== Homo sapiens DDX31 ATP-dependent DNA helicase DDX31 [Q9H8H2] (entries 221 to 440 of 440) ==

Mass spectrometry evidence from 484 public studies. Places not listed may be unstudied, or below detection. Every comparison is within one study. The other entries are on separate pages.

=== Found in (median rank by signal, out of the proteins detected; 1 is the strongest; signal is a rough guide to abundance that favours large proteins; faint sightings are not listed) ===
Calu-3 cells (Homo sapiens with Severe acute respiratory syndrome coronavirus 2): rank 3900 of 7400 (3 studies, 3500 to 5000)
SK-N-SH cells (Homo sapiens with Severe acute respiratory syndrome coronavirus 2): rank 3100 of 4600 (1 study)
EOL-1 cells: rank 3500 of 5900 (1 study)
head and neck squamous cell carcinoma tumor: rank 4400 of 9200 (1 study)
SW1463 cells: rank 4300 of 8600 (1 study)
Hs 578T cells: rank 3500 of 5600 (2 studies, 3100 to 3900)
skin tumor: rank 3800 of 6500 (1 study)
SW620 cells: rank 3800 of 6800 (3 studies, 2400 to 4300)
Hep3B2.1-7 cells: rank 3800 of 6600 (1 study)
KM12SM cells: rank 3800 of 6700 (1 study)
HPNE cells: rank 3300 of 4900 (1 study)
SK-MEL-2 cells: rank 3800 of 6600 (1 study)
dermal microvascular endothelial cells: rank 3900 of 6700 (2 studies, 3600 to 4100)
melanoma cells: rank 4100 of 7400 (1 study)
A549 cells (Homo sapiens with Severe acute respiratory syndrome coronavirus 2): rank 3700 of 6000 (2 studies, 3000 to 4300)
umbilical vein endothelial cells: rank 3700 of 5900 (2 studies, 3500 to 3800)
bladder cancer cell lines: rank 3300 of 4900 (1 study)
Caco-2 cells (Homo sapiens with Severe acute respiratory syndrome coronavirus 2): rank 4100 of 7400 (1 study)
skeletal muscle: rank 3400 of 5100 (1 study)
iPSC-derived macrophages: rank 4600 of 9100 (1 study)
glioblastoma cells: rank 4500 of 8700 (2 studies, 4000 to 4900)
HFFF2 cells (Homo sapiens with Human betaherpesvirus 5): rank 4000 of 6800 (1 study)
VL-17A cells: rank 3800 of 6100 (1 study)
LS174T cells: rank 3800 of 6000 (1 study)
NT2-D1 cells: rank 3500 of 5000 (1 study)
fibroblasts (Homo sapiens with human cytomegalovirus): rank 4000 of 6600 (1 study)
lentoid bodies: rank 4600 of 8700 (1 study)
peripheral blood leukemia cells: rank 3800 of 5800 (1 study)
lymphoma cell lines: rank 4700 of 9100 (1 study)
HPAC cells: rank 3900 of 6100 (1 study)
colon organoids: rank 4300 of 7500 (1 study)
HCT-15 cells: rank 3700 of 5400 (1 study)
iPSC-derived endothelial cells: rank 4100 of 6700 (1 study)
Calu-3 cells: rank 4300 of 7400 (2 studies, 3700 to 5000)
BJ-5ta cells: rank 4000 of 6400 (1 study)
brain endothelial cells: rank 4600 of 8500 (1 study)
SET-2 cells: rank 3900 of 5900 (1 study)
HCCLM3 cells: rank 3900 of 5800 (1 study)
OECM-1 cells: rank 4100 of 6700 (1 study)
AML cells: rank 4000 of 6300 (2 studies, 3900 to 4100)
SKOV3-IP1 cells: rank 4000 of 6300 (1 study)
SW1990 cells: rank 4200 of 7000 (1 study)
induced neurons: rank 4600 of 8100 (2 studies, 3000 to 6200)
THP-1 cells: rank 3900 of 6000 (5 studies, 2200 to 4100)
OPM-2 cells: rank 4600 of 8100 (1 study)
ME-1 cells: rank 3900 of 5800 (1 study)
HUVEC: rank 4500 of 7500 (4 studies, 4100 to 4800)
KM12C cells: rank 4300 of 6800 (1 study)
mobilized peripheral blood CD34+ cells: rank 4800 of 8300 (1 study)
kidney endothelial cells: rank 4800 of 8500 (1 study)
Merkel cell carcinoma xenograft tumor (Homo sapiens with Mus musculus): rank 5400 of 11000 (1 study)
aortic endothelial cells: rank 4900 of 8600 (1 study)
LPS141 cells: rank 4800 of 8200 (1 study)
AsPC-1 cells: rank 4300 of 6700 (1 study)
Huh7 cells (Homo sapiens with SARS coronavirus): rank 4300 of 6500 (1 study)
MFM223 and MDA-MB-231 cells: rank 4400 of 6900 (1 study)
leukemic stem/progenitor cells: rank 4700 of 7800 (1 study)
KBM-7 cells: rank 4600 of 7500 (1 study)
liver: rank 4500 of 6900 (2 studies, 4100 to 4800)
patient-derived tumoroids: rank 4400 of 6600 (1 study)
Ewing sarcoma cells: rank 4600 of 7300 (1 study)
lung endothelial cells: rank 5000 of 8500 (1 study)
lung tumor: rank 4400 of 6600 (2 studies, 4200 to 4600)
A549-hACE2 cells (Homo sapiens with Severe acute respiratory syndrome coronavirus 2): rank 4400 of 6700 (1 study)
colon cancer cells: rank 4300 of 6100 (1 study)
embryoid bodies: rank 4600 of 7200 (1 study)
LP-1 cells: rank 4900 of 8100 (1 study)
A549-hACE2 cells: rank 4500 of 6700 (1 study)
ovarian tumor: rank 4400 of 6400 (1 study)
A549-ACE2 cells (Homo sapiens with Severe acute respiratory syndrome coronavirus 2): rank 4400 of 6300 (1 study)
NCI-H2030 cells: rank 5000 of 7900 (1 study)
cardiac endothelial cells: rank 5100 of 8400 (1 study)
NCI-H1975 cells: rank 5000 of 7900 (1 study)
HFFF2 cells: rank 4600 of 6700 (1 study)
PC-3 cells: rank 4900 of 7600 (3 studies, 4600 to 5300)
organotypic epidermis: rank 4600 of 6700 (1 study)
liver endothelial cells: rank 5200 of 8400 (1 study)
HEK293 Flp-In cells: rank 5200 of 8400 (1 study)
blood outgrowth endothelial cells: rank 5200 of 8300 (1 study)
lung: rank 5700 of 9800 (2 studies, 5200 to 6100)
Ishikawa cells: rank 4700 of 6800 (1 study)
LM2 cells: rank 4900 of 7400 (1 study)
iPSC-derived astrocytes (Homo sapiens with JC polyomavirus): rank 5100 of 7600 (1 study)
retinal pigment epithelium: rank 5000 of 7100 (1 study)
colorectal tumor: rank 5300 of 8000 (2 studies, 4000 to 6700)
iPSC-derived neuronal cells: rank 5300 of 7600 (1 study)
endothelial colony forming cells: rank 5600 of 8300 (1 study)
iPSC-derived neural cells: rank 5700 of 8300 (1 study)

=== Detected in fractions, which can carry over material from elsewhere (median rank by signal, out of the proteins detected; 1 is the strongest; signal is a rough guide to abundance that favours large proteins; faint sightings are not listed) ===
H1299 cells, nuclear inclusions: rank 360 of 3300 (1 study)
HEK293 cells, polysome fractions 11-20: rank 310 of 2300 (1 study)
HCT116 cells, nucleoli: rank 220 of 970 (1 study)
RPE1 cells, chromatin: rank 500 of 4600 (1 study)
ARH-77 cells, cell surface: rank 580 of 2500 (1 study)
HEK293 cells, polysome fractions 9-10: rank 620 of 2900 (1 study)
HAP1 cells, nucleus: rank 600 of 2400 (1 study)
Huh7 cells, nucleus: rank 830 of 4200 (1 study)
foreskin fibroblasts, nucleus: rank 940 of 4500 (1 study)
HCT116 cells, nucleus: rank 1200 of 4700 (1 study)
HEK293T cells, microsomes: rank 1500 of 6400 (1 study)
fibroblasts, nucleus: rank 1500 of 6600 (1 study)
fibroblasts, nucleus (Homo sapiens with Murine respirovirus): rank 1600 of 6600 (1 study)

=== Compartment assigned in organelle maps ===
nucleus: NCI-H1568 cells, NCI-H1975 cells, NCI-H2009 cells, NCI-H727 cells, Flp-In 293 cells, SGBS adipocytes, SGBS preadipocytes, iNeurons
nucleus, including nucleolus: HCC827 cells, MCF7 cells, NCI-H322 cells, U251 cells

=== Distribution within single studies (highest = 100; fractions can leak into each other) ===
HCC2157 cells 100, HCC1599 cells 89, BT-549 cells 69, MDA-MB-468 cells 60, down to HCC1937 cells 42
HL-60 cells 100, SD-1 cells 89, Kasumi-1 cells 87, PLB-985 cells 86, down to PL-21 cells 24
RPMI-7951 cells 100, G-361 cells 87, SK-MEL-3 cells 75, A375 cells 67, down to SH-4 cells 21
KYSE-270 cells 100, SU.86.86 cells 62, COR-L24 cells 7, TT cells 5
stromal vascular fraction 100
HCT116 cells 100, U2OS cells 62, HEK293T cells 61, RPE1 cells 49
SK-MEL-147 cells 100, Jurkat cells 97, BLM cells 94, MCF7 cells 67, down to NCI-H2030 cells 35
MIA PaCa-2 cells 100, Panc 10.05 cells 47, PANC-1 cells 43, HPAC cells 30, down to SW1990 cells 25
fractions of neural stem cells: nucleus 100, whole 50, cytosol 45
fractions of HEK293T cells: microsomes 100, REEP5-positive ER membrane vesicles 70, whole 27
fractions of HEK293T cells: microsomes 100, SEC61b-positive ER membrane vesicles 84, whole 36

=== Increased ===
EBV infection (2 days) vs uninfected, in primary B cells isolated from human peripheral blood and cultured: 1.7-fold (n=3)
EBV infection (4 days) vs uninfected, in primary B cells isolated from human peripheral blood and cultured: 1.5-fold (n=3)
EBV infection (7 days) vs uninfected, in primary B cells isolated from human peripheral blood and cultured: 1.4-fold (n=3)
1% O2 vs 20% O2 for 7 days, in primary human coronary artery endothelial cells cultured for 7 days: 1.8-fold (n=5)
orthochromatic stage vs polychromatophilic stage, in FACS-sorted erythroid cells from in vitro differentiation of human CD34+ hematopoietic stem and progenitor cells: 2.2-fold (n=4)
invasive carcinoma vs FOXJ1-negative epithelium, in laser-microdissected epithelial cells from human fallopian tube lesions and high-grade serous carcinoma: 1.6-fold (n=6)
heat shock vs control, in crude chromatin fraction of human HEK293 cells: 1.8-fold (n=3)
heat shock followed by recovery vs control, in crude chromatin fraction of human HEK293 cells: 1.8-fold (n=3)
cPDS vs untreated, in human HEK293T cells: 1.5-fold (n=5)
MLN4924 vs DMSO in cysteine-free medium, in human HEK293T cells: 1.6-fold (n=4)
narciclasine (24 h) vs DMSO, in human HMC3 microglial cells: 1.5-fold (n=3)
iPSC 201B7 vs parental dermal fibroblasts, in human induced pluripotent stem cells 201B7 vs human dermal fibroblasts HDF1388 in culture: 2-fold (n=3)
passage 0 vs day 17 of differentiation, in human induced pluripotent stem cells differentiated into keratinocytes in culture: 1.7-fold (n=5)
day 7 of differentiation vs day 0 iPSCs, in human Ff-I01 iPSCs differentiated into hepatocyte-like cells in 2D culture: 1.5-fold (n=3)
activation for 18 h vs unstimulated, in human Jurkat T cells: 1.9-fold (n=3)
TBXT-inhibiting DARPin D4 vs control DARPin E3_5, both with non-targeting sgRNA, in human UM-Chor1 chordoma cells expressing Cas9: 1.8-fold (n=3)
TBXT-inhibiting DARPin D4 vs control DARPin E3_5, both with IGFBP3 knockout, in human UM-Chor1 chordoma cells expressing Cas9: 1.8-fold (n=3)
100 mM ethanol for 48 h vs untreated, in human VL-17A cells (HepG2 derivative overexpressing alcohol dehydrogenase and CYP2E1): 1.6-fold (n=5)

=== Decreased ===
22Rv1 prostate cancer cells vs benign RWPE-1 cells, both in MEM, in human 22Rv1 prostate cancer cells vs human RWPE-1 benign prostate epithelial cells: 1.8-fold (n=3)
cortical organoids (IDMA medium) vs undifferentiated iPSCs, in 10-week cortical organoids differentiated from human induced pluripotent stem cells vs human induced pluripotent stem cells (UCLiOO017-A-1 line): quantified only in iPSC (n=3)
gefitinib-resistant HCC827/GR vs parental HCC827, in human HCC827 lung adenocarcinoma cells: 2-fold (n=3)
14 days on 3D PDMS scaffolds vs day 0, in CD34-positive hematopoietic stem cells from mobilized peripheral blood of healthy donors, expanded in vitro: 1.7-fold (n=4)
induced hepatocytes vs iPSCs, both control, in induced hepatocytes differentiated from human iPSCs in culture vs human induced pluripotent stem cells: 3.4-fold (n=5)
Ngn2-induced neurons (18 days) vs hiPSCs, in human hiPSC-derived Ngn2-induced neurons vs human hiPSCs: 3-fold (n=2)
day 1 vs day 0 of neuronal differentiation, in H9 human embryonic stem cells differentiating into induced neurons by NGN2 induction: 1.4-fold (n=2)
day 2 vs day 0 of neuronal differentiation, in H9 human embryonic stem cells differentiating into induced neurons by NGN2 induction: 1.7-fold (n=2)
day 4 vs day 0 of neuronal differentiation, in H9 human embryonic stem cells differentiating into induced neurons by NGN2 induction: 1.4-fold (n=2)
day 6 vs day 0 of neuronal differentiation, in H9 human embryonic stem cells differentiating into induced neurons by NGN2 induction: 1.6-fold (n=2); this study has 3 more such comparisons
day 7 of neuronal induction vs undifferentiated iPSCs, in human iPSC-derived cells carrying doxycycline-inducible NGN2, cultured feeder-free: 2.7-fold (n=3)
day 14 of neuronal induction vs undifferentiated iPSCs, in human iPSC-derived cells carrying doxycycline-inducible NGN2, cultured feeder-free: 2.3-fold (n=3)
iPSC-derived endothelial cells (day 21) vs undifferentiated iPSCs, in human iPSC-derived endothelial cells vs human induced pluripotent stem cells: 2.4-fold (n=3)
day 17 of differentiation vs day 0, in human induced pluripotent stem cells differentiated into keratinocytes in culture: 2.5-fold (n=5)
day 7 of neuronal differentiation vs undifferentiated iPSCs, in human KOLF2.1J iPSCs differentiated into neurons in culture: 1.7-fold (n=5)
day 10 of neuronal differentiation vs undifferentiated iPSCs, in human KOLF2.1J iPSCs differentiated into neurons in culture: 2.8-fold (n=5)
day 14 of neuronal differentiation vs undifferentiated iPSCs, in human KOLF2.1J iPSCs differentiated into neurons in culture: 3.6-fold (n=5)
day 21 of neuronal differentiation vs undifferentiated iPSCs, in human KOLF2.1J iPSCs differentiated into neurons in culture: 3.6-fold (n=5)
day 28 of neuronal differentiation vs undifferentiated iPSCs, in human KOLF2.1J iPSCs differentiated into neurons in culture: 6-fold (n=5)
day 5 vs day 0 of doxycycline-induced NGN3 differentiation, in human NGN3-inducible iPSC-derived neurons (NGN3m line) differentiated in culture: 1.8-fold (n=3)
day 21 of differentiation vs day 0 iPSCs, in human Ff-I01 iPSCs differentiated into hepatocyte-like cells in 2D culture: 1.7-fold (n=3)
PMA vs untreated, in SNORD91A-inactivated cells, in human K562 cells with SNORD91A gene inactivated: 1.6-fold (n=4)
10 nM R1881 vs ethanol vehicle, in human LNCaP cells grown in charcoal-stripped serum medium: 2.1-fold (n=3)
day 15 of differentiation vs day 0, wild type, in human LUHMES cells differentiated towards neurons in culture: 5.7-fold (n=3)
palbociclib (7 days) vs DMSO, in serum-containing medium, in human MDA-MB-231 breast cancer cells: 1.8-fold (n=2)
palbociclib (7 days) vs DMSO, serum-free medium for the last 24 h, in human MDA-MB-231 breast cancer cells: 1.5-fold (n=3)
radioresistant vs parental (radiosensitive), in human MDA-MB-231 triple-negative breast cancer cells: 2.6-fold (n=3)
wheldone (1 µM, 24 h) vs DMSO, in human OV231 ovarian cancer cells: 1.6-fold (n=3)
wheldone (1 µM, 24 h) vs DMSO, in human OVCAR3 ovarian cancer cells: 1.5-fold (n=3)
5 uM brequinar (24 h) vs DMSO, in human PaTu-8902 pancreatic cancer cells: 1.7-fold (n=3)
500 nM brequinar (7 days) vs DMSO, in human PaTu-8902 pancreatic cancer cells: 1.7-fold (n=3)
5 uM brequinar (7 days) vs DMSO, in human PaTu-8902 pancreatic cancer cells: 2.9-fold (n=3)
5 uM brequinar (24 h) vs DMSO, in human PaTu-8988T pancreatic cancer cells: 1.8-fold (n=3)
PC3 prostate cancer cells vs benign RWPE-1 cells, both in MEM, in human PC3 prostate cancer cells vs human RWPE-1 benign prostate epithelial cells: 2.6-fold (n=3)
day 3 vs day 0 of neuronal induction, 2D culture, in human ReNcell neural stem cells differentiated into neurons: 1.6-fold (n=2)
day 8 vs day 0 of neuronal induction, 2D culture, in human ReNcell neural stem cells differentiated into neurons: 2-fold (n=2)
day 18 vs day 0 of neuronal induction, 2D culture, in human ReNcell neural stem cells differentiated into neurons: 1.8-fold (n=2)
day 3 vs day 0 of neuronal induction, 3D culture, in human ReNcell neural stem cells differentiated into neurons: 1.4-fold (n=2)
palbociclib alone (enlarged) vs palbociclib plus Torin1 for 6 days, in human RPE1 cells arrested in G1 with palbociclib: 1.4-fold (n=3)
differentiated vs undifferentiated, wild type, in human SH-SY5Y neuroblastoma cells: 1.6-fold (n=3)
retinoic acid in 10% FBS for 6 days vs undifferentiated, in human SH-SY5Y neuroblastoma cells: 1.5-fold (n=3)
retinoic acid then retinoic acid plus TPA in 10% FBS for 6 days vs undifferentiated, in human SH-SY5Y neuroblastoma cells: 2.2-fold (n=3)
retinoic acid in 3% FBS for 6 days vs undifferentiated, in human SH-SY5Y neuroblastoma cells: 1.8-fold (n=3)
retinoic acid then retinoic acid plus TPA in 3% FBS for 6 days vs undifferentiated, in human SH-SY5Y neuroblastoma cells: 2.2-fold (n=3)
temozolomide for 6 days vs untreated, in human U251 glioblastoma cells under continuous temozolomide treatment: 1.7-fold (n=5)
temozolomide for 10 days vs untreated, in human U251 glioblastoma cells under continuous temozolomide treatment: 1.5-fold (n=5)

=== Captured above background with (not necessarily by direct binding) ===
p62 pull-down vs IgG control, untreated cells, in anti-p62 immunoprecipitates from human A549 cells vs IgG control immunoprecipitates from human A549 cells: 3.2-fold (n=4)
GFP-TAF2-IDR pull-down vs control pull-down, in anti-GFP pull-downs from human cultured cells: 2.8-fold (n=4)
guanidine-extracted ECM-enriched fraction vs tissue lysis buffer soluble fraction, in engineered vascular tissues (fibrin-based 3D hydrogels) from primary human aortic smooth muscle cells, deglycosylated: 11-fold (n=7)
ADAR1 p110 wild-type bait vs GFP control bait, no interferon, in tagged-bait pull-downs from human Flp-In T-REx 293 cells: quantified only in p110 WT untreated (n=3)
ADAR1 p150 wild-type bait vs GFP control bait, no interferon, in tagged-bait pull-downs from human Flp-In T-REx 293 cells: quantified only in p150 WT untreated (n=2)
ADAR1 p110 wild-type bait vs GFP control bait, interferon treated, in tagged-bait pull-downs from human Flp-In T-REx 293 cells: quantified only in p110 WT IFN (n=3)
ADAR1 p150 wild-type bait vs GFP control bait, interferon treated, in tagged-bait pull-downs from human Flp-In T-REx 293 cells: quantified only in p150 WT IFN (n=3)
BirA-ADAR1 p110 vs BirA-GFP, both poly(I:C) treated, in BioID proximity-labeling pull-downs from human Flp-In T-REx 293 cells: quantified only in p110 poly(I:C) (n=3)
anti-IGF2BP3 pull-down vs control IgG, DMSO vehicle, in anti-IGF2BP3 or control IgG immunoprecipitates from human HCT116 cells: 18-fold (n=3)
anti-IGF2BP3 pull-down vs control IgG, tunicamycin, in anti-IGF2BP3 or control IgG immunoprecipitates from human HCT116 cells: 16-fold (n=3)
anti-IGF2BP3 pull-down with RNase wash vs control IgG, DMSO vehicle, in anti-IGF2BP3 or control IgG immunoprecipitates from human HCT116 cells: 27-fold (n=3)
RPS3A-GFP pull-down vs untagged control, in anti-GFP pull-downs from human HCT116 cells: 2.2-fold (n=3)
TSR1-GFP pull-down vs untagged control, in anti-GFP pull-downs from human HCT116 cells: 4.4-fold (n=3)
G73,74A FUBI-eS30-StHA pull-down vs HASt-GFP pull-down, in StrepTactin pull-downs from human HEK293 Flp-In T-REx cells: quantified only in G73,74A mutant (n=3)
full-length RNPS1-TurboID vs NLS-TurboID control, in streptavidin pull-downs of biotinylated proteins from human HEK293 Flp-In T-REx cells expressing FLAG-TurboID constructs: quantified only in RNPS1 full-length (n=4)
RNPS1 C-terminal deletion-TurboID vs NLS-TurboID control, in streptavidin pull-downs of biotinylated proteins from human HEK293 Flp-In T-REx cells expressing FLAG-TurboID constructs: quantified only in RNPS1 DelC (n=4)
RNPS1 RRM-TurboID vs NLS-TurboID control, in streptavidin pull-downs of biotinylated proteins from human HEK293 Flp-In T-REx cells expressing FLAG-TurboID constructs: quantified only in RNPS1 RRM (n=4)
AMP-Rlig1 pull-down vs bead control, unstressed cells, in pull-downs with recombinant AMP-Rlig1 from lysates of human HEK293 Rlig1-knockout cells vs pull-downs with beads alone from lysates of human HEK293 Rlig1-knockout cells: quantified only in AMP-Rlig1 (n=3)
K57A-Rlig1 pull-down vs bead control, unstressed cells, in pull-downs with recombinant K57A-Rlig1 from lysates of human HEK293 Rlig1-knockout cells vs pull-downs with beads alone from lysates of human HEK293 Rlig1-knockout cells: quantified only in K57A-Rlig1 (n=3)
organic solvent extraction followed by Ti4+-IMAC capture vs total cell lysate, in human 293T cells: 34-fold (n=3)
organic solvent extraction of cross-linked nucleic acid-protein complexes vs total cell lysate, in human 293T cells: 8.6-fold (n=3)
FLAG-SpCas9 wild type pull-down vs FLAG empty vector, in anti-FLAG pull-downs from human HEK293T cells: quantified only in Cas9 WT (n=3)
FLAG-SpCas9 EAAE mutant pull-down vs FLAG empty vector, in anti-FLAG pull-downs from human HEK293T cells: quantified only in Cas9 EAAE (n=2)
K1 anti-dsRNA antibody pull-down vs control, after RNase T1 treatment, in anti-dsRNA antibody pull-downs from RNase T1-treated human HEK293T cell lysate: 7.7-fold (n=4)
His6-Max pull-down vs His6-GFP control pull-down, in His6-tagged bait pull-downs on m-IMAC columns from human MCF-7 cell lysate: 8.2-fold (n=3, technical repeats)
CXXC1 pull-down vs IgG control, in anti-IgG, anti-CXXC1 and anti-SETD1 immunoprecipitations from human multiple myeloma cells: quantified only in CXXC1 IP (n=4)
EVI1 IP vs IgG IP, in 4x PLASS control cells, in anti-EVI1 immunoprecipitates from nuclear lysates of human MUTZ3 cells vs IgG control immunoprecipitates from nuclear lysates of human MUTZ3 cells: quantified only in EVI1 IP PLASS (n=3)
EVI1 IP vs IgG IP, in 4x PLDLS cells, in anti-EVI1 immunoprecipitates from nuclear lysates of human MUTZ3 cells vs IgG control immunoprecipitates from nuclear lysates of human MUTZ3 cells: quantified only in EVI1 IP PLDLS (n=3)
TurboID-TRIM52 pull-down vs TurboID-EGFP pull-down, both untreated, in streptavidin pull-downs of biotinylated proteins from human RKO cells expressing TurboID-TRIM52 vs streptavidin pull-downs of biotinylated proteins from human RKO cells expressing TurboID-EGFP: 2.1-fold (n=3)

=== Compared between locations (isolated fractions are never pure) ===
nucleus vs cytosol, resting cells, in Homo sapiens CD4+ T cells: 4.7-fold higher (n=3)
FOXJ1-positive vs FOXJ1-negative epithelium, in laser-microdissected epithelial cells from human fallopian tube lesions and high-grade serous carcinoma: 1.8-fold lower (n=25)
nuclear vs cytoplasmic fraction, mock-infected, in Homo sapiens foreskin fibroblasts: quantified only in Nucleus mock (n=3)
HCT116 vs HCT15 cells, both with BSA vehicle, in Homo sapiens: 1.7-fold higher (n=6)
nuclear fraction vs cytoplasmic fraction, in Homo sapiens HEK293F cells: quantified only in nucleus input (n=4)
microsomes vs cell lysate, in human HEK293T cells expressing cleavable epitope-tagged REEP5: 3.5-fold higher (n=3)
microsomes vs cell lysate, in human HEK293T cells expressing cleavable epitope-tagged SEC61b: 2.7-fold higher (n=3)
HUVECs vs iPSCs, in Homo sapiens: 2.8-fold lower (n=3)
nucleus vs whole cell input, in human neural stem cells: 2-fold higher (n=4)
nucleus vs cytosol, in human neural stem cells: 2.2-fold higher (n=4)
RKO cells vs iPSCs, in Homo sapiens: 1.7-fold higher (n=3)

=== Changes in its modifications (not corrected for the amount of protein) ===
K160 acetylation (Q9H8H2): KANSL2 knockout vs wild type, in human JJN3 multiple myeloma cells: 1.4-fold higher (n=4)
K55 acetylation (F8WAJ0): MS-275 (3 µM, 24 h) vs untreated, in human HAP1 cells: 1.6-fold higher (n=3)